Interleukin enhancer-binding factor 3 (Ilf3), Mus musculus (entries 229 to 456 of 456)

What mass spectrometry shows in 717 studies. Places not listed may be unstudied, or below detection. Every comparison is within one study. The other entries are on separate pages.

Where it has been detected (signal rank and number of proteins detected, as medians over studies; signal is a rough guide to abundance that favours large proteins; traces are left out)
Hoxb8-derived macrophages  #1600 of 5100 (2 studies, 1400 to 1700)
splenic red pulp macrophages  #1700 of 6400 (1 study)
cardiac endothelial cells  #1000 of 2100 (1 study)
ear dermis  #970 of 2000 (1 study)
ileum  #1700 of 6100 (1 study)
distal colon  #1700 of 6000 (1 study)
Paneth cells  #1500 of 4600 (1 study)
Paneth cells (Mus musculus with Salmonella enterica)  #1500 of 4600 (1 study)
mixed forebrain culture  #1300 of 3300 (1 study)
small intestine  #1700 of 6000 (2 studies, 1600 to 1900)
kidney tubules  #1700 of 6100 (2 studies, 1700 to 1800)
proximal colon  #1700 of 5900 (1 study)
intestine  #1800 of 6000 (4 studies, 1300 to 2200)
embryo  #1700 of 5400 (2 studies, 350 to 3000)
aortic root  #1100 of 2400 (1 study)
adipose tissue  #1900 of 6500 (1 study)
synovial fluid cells  #1300 of 3100 (1 study)
osteoclasts  #1400 of 3400 (1 study)
left atrium  #1700 of 5300 (2 studies)
RIL-175 cells  #1000 of 1900 (1 study)
cardiomyocytes  #1800 of 5800 (2 studies, 1100 to 2500)
colon crypt stem cells  #940 of 1600 (1 study)
gonadal adipose tissue  #1900 of 6400 (1 study)
hippocampal slice culture  #1000 of 1800 (1 study)
brainstem  #1700 of 5000 (2 studies, 1200 to 2300)
alveolar macrophages  #1600 of 4000 (1 study)
full-grown oocytes  #1500 of 3800 (2 studies, 1200 to 1900)
GT1-7 cells  #1500 of 3700 (1 study)
ventral tegmental area  #1400 of 3200 (1 study)
peripheral nerve  #1400 of 2900 (1 study)
subcutaneous adipose tissue  #2400 of 8700 (1 study)
heart  #1700 of 4200 (22 studies, middle half 1400 to 2000)
circle of Willis  #1600 of 4000 (1 study)
cortico-hippocampal neurons  #1600 of 3800 (1 study)
tendon  #1600 of 3600 (1 study)
gastric epithelial cells  #1800 of 4400 (1 study)
soleus muscle  #1800 of 4600 (4 studies, 690 to 2200)
cecum  #1700 of 4200 (1 study)
colon  #1700 of 3900 (9 studies, middle half 1300 to 1800)
back skin dermis  #1200 of 1900 (1 study)
left ventricle  #1900 of 4900 (4 studies, 1600 to 2300)
cochlea  #1000 of 1500 (1 study)
right ventricle  #1900 of 4900 (3 studies, 1800 to 2300)
reticulocytes  #1400 of 2500 (1 study)
MPC3 cells  #1400 of 2500 (1 study)
activated T cells  #1300 of 2300 (1 study)
subcutaneous white adipose tissue  #2100 of 6100 (3 studies, 1900 to 2200)
8-cell embryo  #1700 of 3900 (2 studies, 1500 to 2000)
colon absorptive progenitor cells  #1100 of 1600 (1 study)
epididymal white adipose tissue  #2000 of 5500 (4 studies, 920 to 3200)
oocytes  #1700 of 3800 (4 studies, 280 to 2600)
liver  #2100 of 5300 (64 studies, middle half 1600 to 2500)
Pfa1 embryonic fibroblasts  #1200 of 1900 (1 study)
skeletal muscle  #1700 of 3700 (10 studies, middle half 1600 to 2000)
prostate  #1600 of 3100 (2 studies, 1500 to 1700)
liver-recruited macrophages  #2000 of 4600 (1 study)
spinal cord  #1700 of 3300 (5 studies, 1100 to 1800)
spleen T cells  #1700 of 3300 (1 study)
pulmonary artery smooth muscle cells  #1400 of 2200 (1 study)
aorta  #2000 of 4400 (3 studies, 820 to 2100)
blood myeloid cells  #2300 of 6000 (1 study)
midbrain  #2200 of 5100 (1 study)
brown adipose tissue  #2200 of 5300 (6 studies, 2000 to 3000)
Hoxb8-derived neutrophils  #1900 of 3900 (1 study)
heart infarct border zone  #1700 of 2900 (1 study)
muscle-tendon junction  #1800 of 3400 (1 study)
kidney (Mus musculus with Mouse kidney parvovirus)  #1400 of 2100 (1 study)
nucleus accumbens  #1900 of 3600 (2 studies, 1100 to 2700)
tibialis anterior muscle  #1700 of 3000 (1 study)
muscle  #1900 of 3500 (2 studies, 1400 to 2300)
visceral adipose tissue  #2500 of 6300 (2 studies, 2400 to 2700)
bone marrow-derived dendritic cells  #1700 of 2900 (2 studies, 1600 to 1800)
cortex  #2400 of 5400 (2 studies, 1500 to 3300)
bone marrow-derived dendritic cells (Mus musculus with Murine coronavirus)  #1700 of 2600 (1 study)
intestinal crypts  #2000 of 3800 (2 studies, 1700 to 2400)
lens fiber cells  #1600 of 2400 (1 study)
RAW264.7 cells (Mus musculus with Streptococcus suis)  #1900 of 2800 (1 study)
quadriceps muscle  #2400 of 4700 (2 studies, 1800 to 3000)
dentate gyrus  #2200 of 3800 (2 studies, 1400 to 3100)
gastrocnemius muscle  #2500 of 4300 (2 studies, 1900 to 3200)
primary hepatocytes  #2800 of 4900 (2 studies, 2600 to 3100)
late 1-cell embryo  #3000 of 5200 (2 studies, 2800 to 3200)
sperm  #2900 of 4700 (2 studies, 2800 to 2900)
MII oocytes  #3100 of 5200 (2 studies, 3100 to 3200)
late 2-cell embryo  #3100 of 5200 (2 studies, 3000 to 3300)
mammary xenograft tumor (Homo sapiens with Mus musculus)  #5400 of 8100 (1 study)

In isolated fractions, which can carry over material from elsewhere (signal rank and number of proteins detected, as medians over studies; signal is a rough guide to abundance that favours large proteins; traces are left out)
brain, pericentric heterochromatin  #29 of 2800 (1 study)
brain, nucleus  #33 of 3100 (1 study)
forebrain excitatory neurons, nucleus  #39 of 2100 (1 study)
embryonic fibroblasts, chromatin gradient fraction 5  #26 of 570 (1 study)
testis, 80S ribosomes  #42 of 1400 (1 study)
early differentiated embryonic stem cells, chromatin  #86 of 4200 (1 study)
embryonic fibroblasts, chromatin gradient fraction 2  #62 of 1900 (1 study)
pluripotent stem cells, chromatin  #110 of 5600 (1 study)
liver, nucleus  #75 of 2800 (1 study)
embryonic stem cells, chromatin  #87 of 3400 (6 studies, 42 to 350)
embryonic stem cells, nuclear extract  #94 of 3200 (2 studies, 78 to 110)
embryonic fibroblasts, chromatin gradient fraction 3  #56 of 990 (1 study)
embryonic fibroblasts, chromatin gradient fraction 4  #87 of 1900 (1 study)
epiblast stem cells, chromatin  #130 of 4000 (1 study)
liver, pericentric heterochromatin  #100 of 2100 (1 study)
pachytene/diplotene/diakinesis spermatocytes, chromatin  #100 of 2000 (1 study)
leptotene/zygotene spermatocytes, chromatin  #100 of 1700 (1 study)
brain microvessels, microvascular fragments  #270 of 9100 (1 study)
embryonic stem cells, nucleus  #190 of 4200 (3 studies, 78 to 310)
neocortex, polysomes  #140 of 2000 (1 study)
neocortex, 80S ribosomes  #150 of 2200 (1 study)
pancreas, soluble fraction  #230 of 4000 (1 study)
retina, membranes  #220 of 2600 (2 studies, 160 to 290)
embryonic stem cells, acid-extracted histones  #160 of 1200 (1 study)
C2C12 cells, nucleus  #370 of 5800 (1 study)
brain, RNA-bound proteins (XRNAX)  #120 of 670 (1 study)
iKras PDAC cells, RNA-bound proteins (OOPS interface)  #240 of 2200 (1 study)
retina outer nuclear layer, outer nuclear layer  #290 of 3200 (1 study)
embryonic tissues, ribosomes  #130 of 570 (1 study)
mesothelial cells, membranes  #440 of 6000 (1 study)
SCLC cells, extracellular vesicles  #280 of 2300 (1 study)
embryonic stem cells, ribosome-associated proteins  #160 of 730 (1 study)
embryonic stem cells, ribosome pellet  #180 of 730 (1 study)
cortical cultures, culture medium  #320 of 2500 (1 study)
cortical cultures, culture medium (Mus musculus with Human alphaherpesvirus 1)  #360 of 2600 (1 study)
bone marrow neutrophils, neutrophil extracellular traps (Mus musculus with SFTS virus)  #500 of 4200 (1 study)
brain, extracellular vesicles  #240 of 870 (1 study)
hepatic stellate cells, membranes  #520 of 3900 (1 study)
embryonic stem cells, cytosol  #490 of 3300 (1 study)
bone marrow, membranes  #850 of 8500 (1 study)
embryonic stem cells, mitotic chromosomes  #530 of 3100 (1 study)
cortical neurons, membranes  #450 of 2100 (1 study)
heart left ventricle, soluble fraction  #780 of 5500 (1 study)
small intestinal epithelial cells, membranes  #860 of 6400 (1 study)
spinal cord, insoluble fraction  #730 of 3800 (1 study)
induced regulatory T cells, cell surface  #580 of 2400 (1 study)
cerebral cortex, synaptoneurosomes  #1100 of 8600 (1 study)
8661 pancreatic cancer cells, culture medium  #620 of 2600 (1 study)
stem cells, chromatin  #810 of 4300 (1 study)
brain, synaptoneurosomes  #820 of 4300 (1 study)
pancreatic cancer cells, culture medium  #720 of 2800 (1 study)
hepatic stellate cells, cytosol  #780 of 3100 (1 study)
astrocytes, culture medium  #830 of 3400 (1 study)
cancer-associated fibroblasts, culture medium  #870 of 3400 (1 study)
liver, post-nuclear supernatant  #980 of 3800 (1 study)
gastrocnemius muscle, soluble fraction  #1100 of 4300 (1 study)
kidney, nuclear extract  #1400 of 7200 (1 study)
C2C12 cells, cytoplasm  #1400 of 6900 (1 study)
gonadal white adipocytes, culture medium  #1500 of 6900 (1 study)
heart, membranes  #1200 of 4900 (1 study)
bone marrow, cytoplasm  #1500 of 7300 (1 study)
small intestinal epithelial cells, cytosol  #1300 of 4900 (1 study)
bone marrow neutrophils, neutrophil extracellular traps  #1200 of 4600 (1 study)
liver, nuclear extract  #1500 of 6500 (1 study)
lung, nuclear extract  #1600 of 7400 (1 study)
cortical neuron soma, soma  #1500 of 5800 (1 study)

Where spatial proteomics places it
nucleus  RAW264.7 cells
nucleus, non-chromatin  E14TG2a cells

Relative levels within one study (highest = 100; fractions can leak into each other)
brain 100, kidney 56, liver 43
thymus 100, spleen 56, lung 7, kidney 4
blastocyst 100, 8-cell embryo 55, morula 49, MII oocytes 23, down to late 2-cell embryo 23
brain pericentric heterochromatin 100, brain nucleus 77, liver pericentric heterochromatin 40, liver nucleus 32
microglia 100, cultured microglia 23, BV-2 cells 18
spleen 100, brain 98, bone marrow 93, large intestine 79, down to liver 39
dorsal root ganglion 100, paw skin 86, dorsal spinal cord 64, sciatic nerve 39
fractions of neural stem cells: nucleus 100, cytosol 35, whole 26
retina 100, rod photoreceptors 24, cone photoreceptors 19
fractions of 4T1 cells: large extracellular vesicles 100, 2800 g pellet 91, small extracellular vesicles 75, blebbisomes 33, down to motile vesicles 21

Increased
low-quality vs standard-quality feeder layer, medium at 6 h — conditioned medium of lethally irradiated mouse 3T3-J2 fibroblast feeder cells — 5.2-fold (n=3)
8-cell embryo vs 4-cell embryo — mouse oocytes and preimplantation embryos — 2.3-fold (n=3)
blastocyst vs full-grown oocyte — blastocysts from C57BL/6J female x PWK/PhJ male mice, cultured in vitro from 8-cell embryos vs full-grown oocytes of C57BL/6J female mice — 6-fold (n=2)
CYLD-deficient vs wild-type, day 3 of reprogramming — mouse embryonic fibroblasts and early iPSC colonies during reprogramming with Yamanaka factors — 1.6-fold (n=3)
CYLD-deficient vs wild-type, day 4 of reprogramming — mouse embryonic fibroblasts and early iPSC colonies during reprogramming with Yamanaka factors — 1.6-fold (n=3)
unilateral ureteral obstruction vs sham operation — kidney of adult mice — 12-fold (n=5)
day 21 vs day 7 of osteogenic differentiation — matrix vesicles isolated from extracellular matrix of MC3T3-E1 mouse osteoblast cultures — 1.8-fold (n=3)
4F mini-oocytes (day 21) vs in vivo fully grown oocytes — oocyte-like cells (mini-oocytes) induced in culture from mouse embryonic stem cells vs fully grown oocytes collected from ovaries of mice — 3.4-fold (n=3)
8F mini-oocytes (day 21) vs in vivo fully grown oocytes — oocyte-like cells (mini-oocytes) induced in culture from mouse embryonic stem cells vs fully grown oocytes collected from ovaries of mice — 2.6-fold (n=3)
24 h 2D culture of primary hepatocytes vs whole liver — primary hepatocytes isolated from liver of adult male C57BL/6NTac mice and 2D-cultured vs liver of adult male C57BL/6NTac mice — 2.5-fold (n=8)
Pkp2 conditional knockout vs control — right ventricle of mice — 1.3-fold (n=5)

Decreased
4 weeks vs 1 week of age — brain of C57BL/6J mice — 1.8-fold (n=9)
day 3 vs day 0 of reprogramming, wild-type — mouse embryonic fibroblasts and early iPSC colonies during reprogramming with Yamanaka factors — 1.6-fold (n=3)
day 4 neutrophils vs day 0 progenitors, control cells — neutrophils differentiated from mouse Hoxb8 cells for 4 days vs mouse Hoxb8 cell-derived progenitors, before differentiation — 2.3-fold (n=3)
high-fat diet-induced obesity vs chow-fed control — inguinal white adipose tissue of adult male C57BL/6J mice — 2.1-fold (n=5)
differentiated enterocyte-like state (Wnt inhibition with IWP-2) vs crypt-like state (Wnt stimulation with CHIR99021) — mini-gut organoids grown from mouse Lgr5+ intestinal stem cells in Matrigel — 1.8-fold (n=3)
differentiated (Wnt inhibition, IWP-2) vs crypt-like (Wnt stimulation, CHIR99021) — mini-gut organoids grown in Matrigel from mouse Lgr5+ intestinal stem cells — 1.8-fold (n=3)
4 weeks vs 1 week of age — kidney of C57BL/6J mice — 2.2-fold (n=10)
4 weeks vs 1 week of age — liver of C57BL/6J mice — 1.6-fold (n=10)
bleomycin vs saline, in Vcan heterozygous mice — lung tissue of mice — 1.7-fold (n=3)
valinomycin vs vehicle — mouse NIH-3T3 fibroblasts — 2.6-fold (n=3)
postnatal day 5 vs day 2 — oocytes isolated from mouse ovaries — 1.6-fold (n=6)
postnatal day 15 vs day 10 — oocytes isolated from mouse ovaries — 2.3-fold (n=6)
postnatal day 21 vs day 15 — oocytes isolated from mouse ovaries — 2.4-fold (n=6)
beta-cell Vps41 knockout vs floxed control — pancreatic islets of female mice — 1.7-fold (n=3)
ERK inhibitor (24 h) vs DMSO — primary myoblasts isolated from mouse gastrocnemius muscle and expanded in culture — 1.5-fold (n=3)
14-week-old vs 4-week-old females — sciatic nerve of C57BL/6J mice — 1.5-fold (n=3)
activated (CD11a-positive) vs control (CD11a-negative) CD4+ T cells, in P2rx7 knockout mice — flow-sorted splenic CD4+ T cells from Plasmodium chabaudi-infected mice at day 6 of infection — 1.7-fold (n=3)
high-fat diet in low responders vs control diet — subcutaneous white adipose tissue of adult male C57BL/6 mice — 1.7-fold (n=5)

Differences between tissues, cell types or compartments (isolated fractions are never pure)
MoVes vs small EVs — extracellular vesicles from mouse 4T1 breast cancer cells — 3.2-fold lower (n=3)
MoVes vs large EVs — extracellular vesicles from mouse 4T1 breast cancer cells — 5.5-fold lower (n=3)
isolated brain endothelial cells vs full brain tissue — Mus musculus — 2.9-fold higher (n=4)
cerebellum vs frontal cortex — Mus musculus — 1.6-fold higher (n=8)
GFP-positive interneurons vs GFP-negative cells, both from sham mice — Mus musculus — 2-fold higher (n=6)
dentate gyrus granule cells vs CA pyramidal cells — Mus musculus — 1.9-fold higher (n=2)
dorsal spinal cord vs dorsal root ganglia — Mus musculus — 1.5-fold lower (n=6)
nuclear extract vs cytosolic fraction — fractions of E14 mouse embryonic stem cells — 3.5-fold higher (n=2)
kidney vs brain — Mus musculus — 1.8-fold lower (n=2)
kidney vs brain — Mus musculus — 1.5-fold lower (n=2)
liver vs brain — Mus musculus — 2.3-fold lower (n=2)
liver vs brain — Mus musculus — 1.6-fold lower (n=2)
nucleus vs whole cell input — mouse neural stem cells — 3.9-fold higher (n=4)
nucleus vs cytosol — mouse neural stem cells — 2.7-fold higher (n=4)
outer nuclear layer vs photoreceptor segments, in control mice — Mus musculus — 5.8-fold higher (n=6)
epithelial cell-enriched fraction vs whole jejunum tissue — Mus musculus — 1.9-fold higher (n=9)
TIS vs parental cell lysate — Mus musculus T-cell blasts — 7.6-fold lower (n=3)
exosomes vs parental cell lysate — Mus musculus T-cell blasts — 2.4-fold lower (n=3)
TIS vs parental cell lysate — Mus musculus T-cell blasts — 2.6-fold lower (n=3)
exosomes vs parental cell lysate — Mus musculus T-cell blasts — 4.2-fold lower (n=3)
thymus vs spleen — Mus musculus — 1.6-fold higher (n=3)

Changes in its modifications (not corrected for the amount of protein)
S190 phosphorylation (Q9Z1X4): HBSS starvation (1 h) vs fed DMEM, in ULK1-re-expressing cells — ULK1/ULK2 double knockout mouse embryonic fibroblasts — 1.8-fold higher (n=5)
S190 phosphorylation (Q9Z1X4): etoposide (0.5 µM, 4 h) vs untreated — mouse embryonic stem cells grown in SILAC medium — 3.2-fold higher (n=2)
S382 phosphorylation (Q9Z1X4): JAK2 V617F vs wild-type JAK2, both untreated — mouse Ba/F3 pro-B cells expressing JAK2 — 3-fold lower (n=4)
S382 phosphorylation (Q9Z1X4): Ybx1 shRNA knockdown vs non-targeting shRNA — mouse Ba/F3 pro-B cells expressing JAK2 V617F — 3.3-fold higher (n=4)
S60 phosphorylation (Q9Z1X4): EPO vs untreated, wild-type JAK2 — mouse Ba/F3 pro-B cells expressing JAK2 — 1.8-fold higher (n=4)
S60 phosphorylation (Q9Z1X4): quizartinib (24 h) vs untreated — mouse Ba/F3 cells expressing FLT3-ITD with the insertion in the tyrosine kinase domain — 2.2-fold higher (n=4)
S60 phosphorylation (Q9Z1X4): 32 °C vs 37 °C, both in 350 mOsm/l medium — quiescent primary lung fibroblasts from mice, grown to confluence in culture — 1.4-fold lower (n=2)
S784 phosphorylation (Q9Z1X4): TrkC D240A;D242A knock-in vs wild type — cortex of 4-6 week-old mice — 1.8-fold lower (n=4)
S814 phosphorylation (Q9Z1X4): Ybx1 shRNA knockdown vs non-targeting shRNA — mouse Ba/F3 pro-B cells expressing JAK2 V617F — quantified only in Ybx1 knockdown (n=4)
T592 phosphorylation (Q9Z1X4): 4OHT induction of cRAF-ErT2 (2 h) vs non-induced, both with DMSO — Erk1-knockout, Erk2-null mouse embryonic stem cells expressing analogue-sensitive Erk2 Q103A and inducible cRAF-ErT2 — 1.9-fold higher (n=3)
T592 phosphorylation (Q9Z1X4): 1-NM-PP1 vs DMSO pretreatment, both with 4OHT induction — Erk1-knockout, Erk2-null mouse embryonic stem cells expressing analogue-sensitive Erk2 Q103A and inducible cRAF-ErT2 — 1.6-fold lower (n=3)
T592 phosphorylation (Q9Z1X4): 32 °C vs 37 °C, both in 350 mOsm/l medium — quiescent primary lung fibroblasts from mice, grown to confluence in culture — 1.7-fold lower (n=2)
T67 phosphorylation (Q9Z1X4): quizartinib (24 h) vs untreated — mouse Ba/F3 cells expressing FLT3-ITD with the insertion in the tyrosine kinase domain — 1.9-fold higher (n=4)
T67 phosphorylation (Q9Z1X4): long-acting glucagon analogue vs vehicle, chow diet — liver of mice — 1.7-fold lower (n=4)